# Homo sapiens Ribonucleoside-diphosphate reductase subunit M2 B (RRM2B) [Q7LG56] (entries 1 to 266 of 533)

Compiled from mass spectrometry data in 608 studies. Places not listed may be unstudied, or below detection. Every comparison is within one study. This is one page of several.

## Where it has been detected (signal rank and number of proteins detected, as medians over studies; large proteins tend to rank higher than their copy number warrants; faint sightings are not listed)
  patient-derived tumoroids	no. 730 of 6600 (1 study)
  QH cells	no. 620 of 3500 (1 study)
  SEM cells	no. 1000 of 8100 (1 study)
  low-grade serous ovarian cancer cells	no. 730 of 3400 (1 study)
  intestinal epithelial cell monolayers	no. 1000 of 5500 (1 study)
  jejunal enteroids	no. 1100 of 6700 (1 study)
  BJ fibroblasts	no. 830 of 2500 (1 study)
  NCI-H660 cells	no. 1600 of 9500 (1 study)
  enteroids	no. 1400 of 6300 (1 study)
  carotid atherosclerotic plaque	no. 1200 of 4400 (1 study)
  EA.hy926 cells	no. 1700 of 7900 (2 studies, 1600 to 1800)
  ERα-CALUX cells	no. 1300 of 4700 (1 study)
  hippocampus	no. 1400 of 5300 (1 study)
  OCI-Ly1 cells	no. 1800 of 7900 (1 study)
  myotubes	no. 1400 of 4800 (1 study)
  mammary xenograft tumor (Homo sapiens with Mus musculus)	no. 1800 of 8100 (1 study)
  B cells	no. 1400 of 4900 (2 studies, 820 to 2000)
  intestine	no. 1100 of 2600 (1 study)
  brainstem	no. 1300 of 4000 (1 study)
  placenta barrier model	no. 1800 of 7000 (1 study)
  CA1 region of hippocampus	no. 1500 of 5300 (1 study)
  2-cell embryo	no. 1700 of 6100 (1 study)
  carotid artery	no. 1000 of 2200 (1 study)
  pancreatic neuroendocrine neoplasm	no. 1800 of 7000 (1 study)
  RKO cells	no. 1800 of 6500 (6 studies, 1400 to 2500)
  GSC456 glioblastoma stem cells	no. 1900 of 7000 (1 study)
  A-498 cells	no. 1900 of 7400 (1 study)
  MCF10A cells	no. 1900 of 7200 (5 studies, 1500 to 3600)
  mammary epithelial and breast cancer cell lines	no. 1500 of 4300 (1 study)
  VCaP cells	no. 1800 of 6300 (2 studies, 1800 to 1900)
  iPSC-derived endothelial cells	no. 2000 of 6700 (1 study)
  trophectoderm-like cells	no. 2200 of 8600 (1 study)
  testis	no. 1900 of 5700 (1 study)
  glioblastoma cells	no. 2100 of 7200 (3 studies, 2000 to 2800)
  epithelium overlying fibroblastic foci	no. 1200 of 2500 (1 study)
  trophoblast stem cells	no. 1800 of 5200 (2 studies, 880 to 2800)
  liver spheroids	no. 2000 of 5900 (1 study)
  kidney tubular epithelial cells	no. 2400 of 9200 (1 study)
  SNU-C5 cells (Homo sapiens with Escherichia coli)	no. 2400 of 9100 (1 study)
  cancer-associated fibroblasts	no. 2100 of 6700 (2 studies, 1200 to 3000)
  differentiated neurons	no. 1500 of 3200 (1 study)
  tear fluid	no. 1500 of 3200 (2 studies, 1300 to 1600)
  neuroepithelial stem cells	no. 1500 of 3200 (1 study)
  SNU-C5 cells	no. 2300 of 8000 (1 study)
  prostate cancer organoids	no. 2200 of 7100 (1 study)
  lung microvascular endothelial cells	no. 1800 of 4600 (1 study)
  NLF cells	no. 1600 of 3600 (1 study)
  colorectal cancer organoids	no. 2100 of 6200 (3 studies, 1200 to 2600)
  endothelial colony forming cells	no. 2500 of 8300 (1 study)
  A549 cells (Homo sapiens with Influenza A virus)	no. 2500 of 8600 (3 studies, 2000 to 5300)
  soleus muscle	no. 1600 of 3600 (1 study)
  U2OS cells	no. 2000 of 5200 (18 studies, middle half 1200 to 2800)
  germinal vesicle oocytes	no. 2100 of 6000 (1 study)
  umbilical vein endothelial cells	no. 2100 of 5900 (3 studies, 1300 to 3400)
  differentiated neural progenitor cells	no. 2100 of 5900 (1 study)
  A549-ACE2 cells	no. 2200 of 6300 (1 study)
  22Rv1 cells	no. 2300 of 6700 (3 studies, 1000 to 3200)
  kidney endothelial cells	no. 2600 of 8500 (1 study)
  giant cell tumor of bone cells	no. 2400 of 7000 (1 study)
  lentoid bodies	no. 2600 of 8700 (1 study)
  lung endothelial cells	no. 2600 of 8500 (1 study)
  low-grade serous ovarian carcinoma cell lines	no. 2100 of 5500 (1 study)
  HepaRG cells	no. 1400 of 2300 (2 studies)
  GP2d cells	no. 2300 of 6200 (1 study)
  sperm	no. 2400 of 6800 (2 studies, 1900 to 2900)
  cardiac endothelial cells	no. 2700 of 8400 (1 study)
  left ventricle	no. 2400 of 6700 (2 studies, 1300 to 3400)
  diffuse intrinsic pontine glioma cells	no. 1900 of 4100 (1 study)
  aortic valve	no. 1800 of 3800 (1 study)
  small airway	no. 1500 of 2600 (1 study)
  astrocytes	no. 2200 of 5600 (1 study)
  substantia nigra	no. 2100 of 5000 (2 studies, 1600 to 2600)
  H1299 cells	no. 2600 of 7500 (2 studies, 2200 to 3000)
  liver endothelial cells	no. 2800 of 8400 (1 study)
  myocardium	no. 1600 of 2800 (1 study)
  olfactory bulb	no. 1700 of 3300 (1 study)
  white matter	no. 1900 of 4000 (2 studies, 730 to 3100)
  thyroid gland	no. 1900 of 4100 (2 studies, 1800 to 2100)
  pancreatic β-like cell spheroids	no. 1500 of 2400 (1 study)
  neural progenitor cells	no. 2600 of 7300 (3 studies, 1000 to 3000)
  induced pluripotent stem cells	no. 2700 of 7800 (13 studies, middle half 2200 to 3200)
  TT cells	no. 2800 of 8100 (1 study)
  LNCaP cells	no. 2500 of 6300 (5 studies, 1700 to 3800)
  fibroblasts	no. 2400 of 5700 (2 studies, 1800 to 2900)
  macrophages	no. 1900 of 3600 (2 studies, 1400 to 2400)
  lung	no. 2700 of 7300 (4 studies, 2500 to 3600)
  brain microvascular endothelial cells	no. 2200 of 4900 (5 studies, 2000 to 2500)
  BE(2)-C cells	no. 2700 of 7400 (1 study)
  AGS cells	no. 2300 of 5300 (3 studies, 2000 to 2500)
  ARPE-19 cells	no. 2600 of 6600 (2 studies, 1700 to 3400)
  pancreatic islets	no. 2400 of 5800 (2 studies, 2000 to 2900)
  iPSC-derived astrocytes	no. 2600 of 6800 (4 studies, 1500 to 4300)
  colon goblet cells	no. 2600 of 6800 (1 study)
  iPSC-derived retinal pigment epithelium	no. 2800 of 7600 (1 study)
  podocytes	no. 1600 of 2400 (1 study)
  myoblasts	no. 1900 of 3400 (1 study)
  brain endothelial cells	no. 3000 of 8500 (1 study)
  aortic endothelial cells	no. 2600 of 6100 (2 studies, 2100 to 3000)
  retinal pigment epithelium	no. 2800 of 7100 (1 study)
  HepAD38 cells	no. 2200 of 4400 (1 study)
  adrenal medulla	no. 1600 of 2400 (1 study)
  A549 cells	no. 2800 of 7300 (15 studies, middle half 2200 to 3900)
  cervical squamous cell carcinoma cells	no. 2600 of 6300 (1 study)
  myoblasts (Homo sapiens with Zika virus)	no. 1900 of 3300 (1 study)
  dermal microvascular endothelial cells	no. 2700 of 6700 (2 studies, 1000 to 4400)
  DKFZ-BT66 cells	no. 2500 of 5700 (1 study)
  articular chondrocytes	no. 2800 of 7200 (1 study)
  iPS cells	no. 2200 of 4300 (3 studies, 2000 to 3000)
  adipocytes	no. 1800 of 3000 (1 study)
  HT-1080 cells	no. 2700 of 6600 (4 studies, 1900 to 3300)
  synovial fibroblasts	no. 2600 of 6000 (1 study)
  UPMM2 cells	no. 1800 of 3000 (1 study)
  LX-2 cells	no. 2800 of 7300 (2 studies, 1200 to 4500)
  chronic lymphocytic leukemia cells	no. 2000 of 3600 (2 studies, 1900 to 2100)
  IMR-90 cells	no. 2900 of 7500 (1 study)
  blood outgrowth endothelial cells	no. 3100 of 8300 (1 study)
  heart left ventricle	no. 2800 of 6800 (2 studies, 2700 to 2800)
  iPSC-derived astrocytes (Homo sapiens with JC polyomavirus)	no. 3000 of 7600 (1 study)
  intermediate monocytes	no. 2200 of 4100 (1 study)
  melanoma	no. 2900 of 7300 (3 studies, 2400 to 3000)
  hepatocyte spheroids	no. 1900 of 3200 (3 studies, 1700 to 2200)
  iPSC-derived neuronal cells	no. 3000 of 7600 (1 study)
  iPSC-derived myoblasts	no. 2600 of 5700 (1 study)
  CD4+ CAR-T cells	no. 2400 of 5100 (1 study)
  pancreas	no. 2500 of 5400 (2 studies, 2200 to 2800)
  HMC3 cells	no. 3100 of 8200 (1 study)
  HUVEC	no. 2800 of 6500 (5 studies, 1900 to 3200)
  ovarian clear cell carcinoma cells	no. 2700 of 6100 (1 study)
  anterior lens capsule	no. 2500 of 5500 (1 study)
  honeycomb cyst airway	no. 2000 of 3500 (1 study)
  Ishikawa cells	no. 2600 of 5400 (2 studies, 2000 to 3100)
  astrocytes (Homo sapiens with Severe acute respiratory syndrome coronavirus 2)	no. 2600 of 5600 (1 study)
  Burkitt lymphoma tumor	no. 2400 of 4900 (1 study)
  PC-3 cells	no. 2800 of 6400 (9 studies, middle half 1800 to 3200)
  mesenchymal stem cells	no. 2400 of 4800 (2 studies, 2100 to 2800)
  granulosa cells	no. 2400 of 4600 (2 studies)
  telencephalic organoids	no. 2700 of 5900 (1 study)
  Ewing sarcoma xenograft tumors (Homo sapiens with Mus musculus)	no. 2700 of 5600 (1 study)
  bronchoalveolar lavage fluid	no. 2000 of 3200 (2 studies, 1000 to 3000)
  2102Ep cells	no. 2000 of 3200 (1 study)
  IGROV1 cells	no. 2600 of 5200 (1 study)
  cortical organoids	no. 2500 of 4800 (3 studies, 2100 to 3000)
  embryonic stem cells	no. 3200 of 8100 (4 studies, 2200 to 4400)
  epidermal keratinocytes	no. 2100 of 3400 (2 studies, 1800 to 2400)
  HepG2 cells	no. 3100 of 7200 (15 studies, middle half 2700 to 4000)
  A549-ACE2 cells (Homo sapiens with Severe acute respiratory syndrome coronavirus 2)	no. 2700 of 5500 (2 studies, 2300 to 3100)
  HFF-1 cells	no. 2900 of 6500 (2 studies, 2500 to 3300)
  breast tumor	no. 2500 of 4900 (3 studies, 2000 to 3300)
  SW1463 cells	no. 3400 of 8600 (1 study)
  brain	no. 2500 of 4900 (4 studies, 2200 to 2800)
  U-87 MG cells	no. 3100 of 7400 (3 studies, 1500 to 5400)
  skeletal muscle	no. 2400 of 4400 (4 studies, 1800 to 3100)
  MelJuSo cells	no. 3000 of 6700 (1 study)
  ovarian carcinoma	no. 2400 of 4400 (1 study)
  paraganglioma	no. 2200 of 3500 (1 study)
  cultured breast cell line	no. 3100 of 6900 (1 study)
  nasal epithelium ALI culture	no. 2400 of 4300 (1 study)
  glioma stem cells	no. 3400 of 8500 (2 studies, 2000 to 4800)
  MCF-7 cells	no. 2900 of 5900 (22 studies, middle half 2000 to 3400)
  LNCaP AI cells	no. 3100 of 6700 (1 study)
  iPSC-derived cardiomyocyte differentiation culture	no. 2500 of 4400 (1 study)
  prostate cancer cells	no. 3700 of 9600 (1 study)
  high-grade glioma	no. 2500 of 4600 (1 study)
  adrenal gland	no. 3000 of 6300 (3 studies, 1800 to 3100)
  HCT116 cells	no. 3000 of 6500 (20 studies, middle half 2500 to 4100)
  skin fibroblasts	no. 3100 of 6800 (2 studies, 2200 to 4000)
  intestinal organoid monolayers (Homo sapiens with microbial community)	no. 3000 of 6300 (1 study)
  lymphoma cell lines	no. 3600 of 9100 (1 study)
  astrocytes (Homo sapiens with Human immunodeficiency virus 1 with Severe acute respiratory syndrome coronavirus 2)	no. 2800 of 5600 (1 study)
  MCF7-TR cells	no. 2100 of 3100 (1 study)
  craniopharyngioma	no. 2700 of 5300 (1 study)
  colon cancer cells	no. 3000 of 6100 (1 study)
  midbrain organoids	no. 3000 of 6300 (1 study)
  pancreatic stroma	no. 2800 of 5300 (1 study)
  nasal epithelium ALI culture (Homo sapiens with Severe acute respiratory syndrome coronavirus 2)	no. 2500 of 4300 (1 study)
  endothelial cells	no. 2500 of 4300 (1 study)
  cardiac fibroblasts	no. 2400 of 3900 (1 study)
  microglia	no. 3200 of 7200 (1 study)
  hepatic stellate cells	no. 3100 of 6400 (1 study)
  DLD-1 cells	no. 3400 of 7800 (4 studies, 2300 to 4500)
  dermal fibroblasts	no. 2900 of 5900 (5 studies, 1400 to 3800)
  HSMM-C3 cells	no. 2500 of 4100 (1 study)
  cerebral organoids	no. 3200 of 6800 (5 studies, 2700 to 4400)
  ovarian tumor	no. 3300 of 7300 (3 studies, 2700 to 3700)
  LP-1 cells	no. 3500 of 8100 (1 study)
  coronary artery smooth muscle cells	no. 2300 of 3600 (2 studies, 2100 to 2600)
  monocyte-derived macrophages	no. 2900 of 5800 (2 studies, 2400 to 3500)
  BT-474 cells	no. 3000 of 5800 (4 studies, 2300 to 4000)
  T2 cells	no. 2700 of 4700 (1 study)
  U251 cells	no. 3200 of 6600 (2 studies)
  cerebellum	no. 2400 of 3800 (2 studies, 2200 to 2700)
  epidermis of skin equivalent	no. 2400 of 3700 (1 study)
  iPSC-derived cardiomyocytes	no. 3700 of 8800 (2 studies, 3500 to 3900)
  kidney tubulointerstitium	no. 3200 of 6800 (1 study)
  cultured adipocytes	no. 3000 of 6000 (1 study)
  dermal lymphatic endothelial cells	no. 2700 of 4600 (1 study)
  kidney	no. 2900 of 5400 (2 studies, 2700 to 3100)
  MOLM-13 cells	no. 3400 of 7600 (2 studies, 3400 to 3500)
  cancer cell lines	no. 3200 of 6600 (1 study)
  BT-549 cells	no. 3300 of 7000 (3 studies, 3100 to 5000)
  ChiPS4 cells	no. 2400 of 3900 (1 study)
  iPSC-derived microglia	no. 2800 of 5000 (2 studies, 1700 to 3900)
  liver sinusoidal endothelial cells	no. 3300 of 6800 (1 study)
  UPMM3 cells	no. 2200 of 3200 (1 study)
  blood neutrophils	no. 2500 of 3800 (3 studies, 1600 to 3200)
  thoracic aorta	no. 3300 of 6800 (1 study)
  valve interstitial cells	no. 3500 of 7600 (1 study)
  temporal cortex	no. 2900 of 5300 (1 study)
  iPSC-derived macrophages	no. 2900 of 5300 (1 study)
  exocrine pancreas	no. 3000 of 5800 (2 studies, 2900 to 3200)
  NCI-H292 cells	no. 3100 of 6000 (1 study)
  SH-SY5Y cells	no. 3500 of 7500 (9 studies, middle half 2800 to 4700)
  cholangiocytes	no. 3500 of 7500 (1 study)
  liver metastasis	no. 3400 of 7000 (1 study)
  fibroblasts (Homo sapiens with Human betaherpesvirus 5)	no. 3400 of 6900 (1 study)
  foreskin fibroblasts	no. 3400 of 7200 (1 study)
  colon organoids	no. 2800 of 4800 (2 studies, 960 to 4700)
  MEL202 R625G-DEG cells	no. 3600 of 7900 (1 study)
  cultured cancer cells	no. 3700 of 8300 (1 study)
  endometrium	no. 2600 of 4000 (1 study)
  KM12L4a cells	no. 3100 of 5600 (1 study)
  A549 cells (Homo sapiens with Influenza B virus)	no. 3000 of 5300 (1 study)
  coronary artery endothelial cells	no. 2800 of 4800 (1 study)
  Ramos cells	no. 3100 of 5500 (4 studies, 1200 to 4500)
  tumor	no. 3200 of 6200 (1 study)
  Hs 578T cells	no. 3000 of 5500 (1 study)
  pancreatic stellate cells	no. 2700 of 4200 (1 study)
  MV4-11 cells	no. 3500 of 7400 (3 studies, 3500 to 4600)
  induced neurons	no. 3600 of 7600 (3 studies, 150 to 4700)
  lung tumor	no. 3400 of 6800 (2 studies, 2500 to 4300)
  jejunal mucosa	no. 3300 of 6400 (1 study)
  LGG275 astrocytoma cells	no. 3000 of 5300 (1 study)
  NB1 cells	no. 3800 of 8300 (2 studies, 3000 to 4600)
  brain organoids (Homo sapiens with Oropouche virus)	no. 3000 of 5200 (1 study)
  blood platelets	no. 2700 of 4100 (1 study)
  KGN cells	no. 2700 of 4100 (1 study)
  SCC13 cells	no. 2800 of 4400 (1 study)
  UM-UC-3 cells	no. 3000 of 5200 (1 study)
  WM239A cells	no. 3600 of 7200 (1 study)
  tonsil	no. 3000 of 5000 (1 study)
  THP-1 cells	no. 3300 of 6000 (3 studies, 2000 to 3300)
  medulloblastoma tumor	no. 3800 of 8300 (1 study)
  HEK293T cells	no. 3600 of 7100 (14 studies, middle half 3200 to 4000)
  bone marrow mesenchymal stem cells	no. 3200 of 5500 (2 studies, 2400 to 3900)
  A375 cells	no. 3500 of 6800 (7 studies, 3100 to 4800)
  iPSC-derived midbrain progenitor cells	no. 3500 of 6700 (1 study)
  A549-ACE2 cells (Homo sapiens with Severe acute respiratory syndrome-related coronavirus)	no. 3000 of 4800 (1 study)
  NCI-H2030 cells	no. 3500 of 6500 (2 studies, 3000 to 3900)
  dental pulp stem cells	no. 2800 of 4400 (1 study)
  skin	no. 3000 of 5000 (2 studies, 2800 to 3300)
  T47D cells	no. 3300 of 5700 (4 studies, 2700 to 4100)
  pleura	no. 3200 of 5500 (1 study)
  keratinocytes	no. 3000 of 4900 (1 study)
  MCF7 and T47D cells	no. 3700 of 7400 (1 study)
  cardiac organoids	no. 3500 of 6600 (1 study)
  rectal cancer	no. 2700 of 4000 (1 study)
  neural stem cells	no. 4000 of 8400 (2 studies, 3600 to 4300)
  entorhinal cortex	no. 3000 of 4800 (1 study)
  bone marrow mesenchymal stromal cells	no. 3300 of 5800 (1 study)
  HFF-1 cells (Homo sapiens with Human betaherpesvirus 5)	no. 3100 of 5100 (1 study)
  H460 cells	no. 3600 of 6500 (1 study)
  organotypic epidermis	no. 3600 of 6700 (1 study)
  iPSC-derived dopaminergic neurons	no. 4200 of 8800 (1 study)
  MIA PaCa-2 cells	no. 4000 of 7800 (2 studies, 3800 to 4100)
  peripheral blood mononuclear cells	no. 3500 of 6100 (2 studies, 2900 to 4100)
  bone marrow plasma cells	no. 3500 of 5900 (1 study)